== Small molecules in the liver of beta-thalassemia (HbbTh3/+) mice by negative-ion LC-MS ==

HbbTh3/+ mice carry a heterozygous deletion of both adult mouse beta-globin genes. They develop a beta-thalassemia intermedia-like anemia, with ineffective red cell production and heavy clearance of red cells by the spleen and liver. Livers from aged animals were snap frozen, extracted in cold methanol, acetonitrile and water, and measured by reversed-phase LC-MS in negative ion mode.

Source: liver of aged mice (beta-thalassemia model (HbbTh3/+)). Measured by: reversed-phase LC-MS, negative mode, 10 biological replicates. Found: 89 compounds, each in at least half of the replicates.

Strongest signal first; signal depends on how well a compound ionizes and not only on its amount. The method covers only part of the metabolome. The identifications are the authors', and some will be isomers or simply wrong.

1. Taurine
2. Lactic acid
3. Ascorbic acid
4. Palmitic acid
5. Phosphate
6. FA 18:1
7. Linoleic acid
8. Glycerol 3-phosphate
9. Glucose
10. Arachidonic acid
11. Stearic acid
12. Xanthine
13. Malic acid
14. FA 16:1
15. Succinic acid
16. UMP
17. Docosahexaenoic acid
18. Ribose 1-phosphate
19. Uric acid
20. Glucose 6-phosphate
21. Myristic acid
22. GMP
23. alpha-Linolenic acid
24. Pyrophosphate
25. ADP-ribose
26. UDP-glucose
27. Phosphoethanolamine
28. N-Glycolylneuraminic acid
29. Dehydroascorbic acid
30. Nonanoic acid
31. Decanoic acid
32. Allantoin
33. Fumaric acid
34. Sedoheptulose 1-phosphate
35. Dihomo-gamma-linolenic acid
36. EPA
37. Citric acid
38. Pyruvic acid
39. ADP
40. 5,6-Dihydrothymine
41. Lauric acid
42. IMP
43. Docosapentaenoic acid
44. Glutathione disulfide
45. Quinolinic acid
46. Cytidine
47. Octanoic acid
48. Glyceraldehyde 3-phosphate or Dihydroxyacetone phosphate
49. Pantothenic acid
50. FA 14:1
51. Ribose
52. N-Acetylneuraminic acid
53. Maltose
54. 2-Hydroxyglutaric acid or Citramalic acid
55. 4-Acetamidobutanoic acid
56. Uracil
57. CMP
58. Cystathionine
59. 2-Phosphoglyceric acid or 3-Phosphoglyceric acid
60. trans-4-Hydroxyproline
61. Mannitol
62. 2-Oxoglutaric acid
63. Dodecanedioic acid
64. Glucosamine 1-phosphate
65. 5,6-Dihydrouracil
66. CMP-N-acetylneuraminic acid
67. 3D-(3,5/4)-Trihydroxycyclohexane-1,2-dione or 2-Aminomuconic acid
68. 5-Hydroxyindoleacetic acid
69. Cysteinesulfinic acid
70. Maltotriose | seen in 9 of 10
71. Arabitol
72. Rhamnose
73. 4-Pyridoxic acid
74. Fructose 1,6-bisphosphate or Inositol 1,4-bisphosphate
75. Erythrose 4-phosphate
76. gamma-Glutamyltaurine
77. PRPP
78. 2-Oxoglutaramic acid
79. Phosphoenolpyruvic acid
80. Argininosuccinic acid
81. ATP
82. 3-Sulfocatechol
83. Cysteic acid
84. 6-Phosphogluconolactone
85. Sphinganine 1-phosphate
86. GDP
87. Cystine
88. S1P
89. 1,3-Bisphosphoglyceric acid

Taurine, lactic acid and ascorbic acid are the strongest signals, followed by long-chain fatty acids, phosphate and glycerol 3-phosphate. This is a typical liver extract in negative mode, which captures organic acids, sugar phosphates and fatty acids rather than amino acids.